**Proteins co-purifying with FLAG-tagged wild-type IntS13 (Asunder) from Drosophila S2 cell nuclear extracts**

IntS13, called Asunder in flies, is a subunit of Integrator. This multi-protein complex binds RNA polymerase II and cleaves and terminates nascent transcripts, including snRNAs and paused mRNAs. Drosophila S2 cells were engineered to express FLAG-tagged wild-type IntS13 from a copper-inducible promoter. Nuclear extracts were purified on anti-FLAG resin and compared with the same purification from untransfected S2 cells, so that background binders cancel out.

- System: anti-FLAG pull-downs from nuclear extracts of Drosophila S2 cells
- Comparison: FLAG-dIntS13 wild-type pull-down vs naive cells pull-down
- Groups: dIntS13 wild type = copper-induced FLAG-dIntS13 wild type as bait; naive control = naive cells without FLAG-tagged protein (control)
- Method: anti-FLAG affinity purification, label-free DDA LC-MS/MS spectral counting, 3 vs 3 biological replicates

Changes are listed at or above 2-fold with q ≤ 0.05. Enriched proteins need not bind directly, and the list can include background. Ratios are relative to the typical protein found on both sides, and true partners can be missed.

Of 1511 proteins compared, 42 were enriched.

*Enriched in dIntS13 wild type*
- IntS10 Integrator complex subunit 10 [Q9VZM7]	73-fold, 3/3 agree
- IntS14 Integrator complex subunit 14 [Q9VPY0]	62-fold, 3/3 agree
- IntS1 Integrator complex subunit 1 [Q9W1C5]	43-fold, 3/3 agree
- IntS6 Integrator complex subunit 6 [Q9W485]	35-fold, 3/3 agree
- Polr2A DNA-directed RNA polymerase II subunit RPB1 [P04052]	28-fold, 3/3 agree
- IntS8 Integrator complex subunit 8 [A1ZAK1]	23-fold, 3/3 agree
- IntS15 Integrator complex subunit 15 [Q9VPF9]	20-fold, 3/3 agree
- IntS9 Integrator complex subunit 9 [Q95TS5]	20-fold, 3/3 agree
- Asun Protein asunder [Q9VEX5]	19-fold, 3/3 agree
- omd Integrator complex subunit 5 [Q9VFS6]	18-fold, 3/3 agree
- IntS2 Integrator complex subunit 2 [Q9VX31]	17-fold, 3/3 agree
- IntS11 Integrator complex subunit 11 [Q9VAH9]	16-fold, 3/3 agree
- IntS4 Integrator complex subunit 4 [Q9W3E1]	16-fold, 3/3 agree
- defl Integrator complex subunit 7 [Q9VT41]	12-fold, 3/3 agree
- Hsp26 Heat shock protein 26 [P02517]	11-fold, 3/3 agree
- Hsp23 Heat shock protein 23, isoform B [M9NE68]	10-fold, 3/3 agree
- IntS3 Integrator complex subunit 3 [Q7PLS8]	10-fold, 3/3 agree
- CG5181 SOSS complex subunit B homolog [Q9VM17]	9.6-fold, 3/3 agree
- su(sable) FI21160p1 [M9W963]	8.5-fold, 3/3 agree
- Hsp27 Heat shock protein 27 [P02518]	5.6-fold, 3/3 agree
- spg Sponge, isoform F [A0A0B4KHD2]	4.5-fold, 3/3 agree
- IntS12 Integrator complex subunit 12 [Q9VBB3]	4.3-fold, 3/3 agree
- Hsp83 Heat shock protein 83, isoform B [M9PBL3]	3.9-fold, 3/3 agree
- crp Activator protein 4 [Q9V406]	3.8-fold, 3/3 agree
- Prp8 Pre-mRNA processing factor 8 [A1Z8U0]	3-fold, 3/3 agree
- mts Serine/threonine-protein phosphatase [X2JDI1]	2.9-fold, 3/3 agree
- Pp2A-29B Protein phosphatase PP2A regulatory subunit A [H5V8B8]	2.8-fold, 3/3 agree
- Brr2 U5 small nuclear ribonucleoprotein 200 kDa helicase [Q9VUV9]	2.6-fold, 3/3 agree
- fs(1)h Homeotic protein female sterile [P13709]	2.2-fold, 3/3 agree

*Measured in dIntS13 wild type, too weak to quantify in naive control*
- CG9853 Golgi to ER traffic protein 4 homolog [Q9VN19]	3/3 replicates
- hyd E3 ubiquitin-protein ligase hyd [P51592]	3/3 replicates
- Dis3-RA FI19082p1 [Q960A7]	3/3 replicates
- Iru E3 ubiquitin-protein ligase Iruka [Q9VHI7]	3/3 replicates
- Dmel\CG7945 CG7945, isoform A [Q95RY2]	3/3 replicates
- clone 2.45 Large proline-rich protein BAG6 [B7Z0D3]	3/3 replicates
- Dmel\CG2247 CG2247, isoform C [M9NED4]	3/3 replicates
- Hml Hemolectin [Q9U5D0]	3/3 replicates
- Dbp80 DEAD-box helicase Dbp80 [O61305]	3/3 replicates
- Lint-1 GM06687p [Q95S76]	3/3 replicates
- l(3)mbt Tumor-supressor protein [O76931]	3/3 replicates
- sno Protein strawberry notch [A8JUV0]	3/3 replicates
- dHspB8 LD37169p [Q9VWG1]	3/3 replicates

The bait recovers essentially the whole Integrator complex, IntS1 to IntS15 (IntS5 and IntS7 appear under the fly gene names omd and defl), along with the largest RNA polymerase II subunit Polr2A and a SOSS complex subunit B homologue. Small heat shock proteins (Hsp23, Hsp26, Hsp27) and Hsp83 are also enriched. This may reflect chaperones engaging the overexpressed bait or stress from copper induction, rather than stable Integrator partners.